# Rpl9-ps6 60S ribosomal protein L9 in Mus musculus

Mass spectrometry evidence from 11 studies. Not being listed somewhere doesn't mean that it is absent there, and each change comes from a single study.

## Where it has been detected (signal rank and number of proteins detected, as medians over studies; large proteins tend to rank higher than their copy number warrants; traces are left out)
AML12 cells [rank 250 of 4100 (1 study)]
KP-1 cells [rank 250 of 3600 (1 study)]
KPK cells [rank 320 of 3700 (1 study)]
lung endothelial cells [rank 440 of 900 (1 study)]
heart endothelial cells [rank 430 of 820 (1 study)]
skeletal muscle endothelial cells [rank 440 of 810 (1 study)]
muscle [rank 1000 of 3500 (1 study)]
aorta [rank 890 of 1700 (2 studies, 840 to 950)]
cultured hippocampal neurons [rank 2100 of 4400 (1 study)]

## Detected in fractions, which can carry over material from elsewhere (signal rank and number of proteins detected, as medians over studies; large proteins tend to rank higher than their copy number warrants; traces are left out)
pancreas, soluble fraction [rank 500 of 4000 (1 study)]
liver, extracellular matrix [rank 790 of 2800 (1 study)]
MH-S cells, extracellular vesicles [rank 1300 of 4300 (1 study)]

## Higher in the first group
high-fat diet vs regular chow diet, 6 months, in aorta of Ldlr-deficient mice: 2.6x (n=4)
wild-type Citrobacter rodentium infection vs uninfected, in intestinal epithelial cells isolated from the colon of mice: 1.3x (n=2)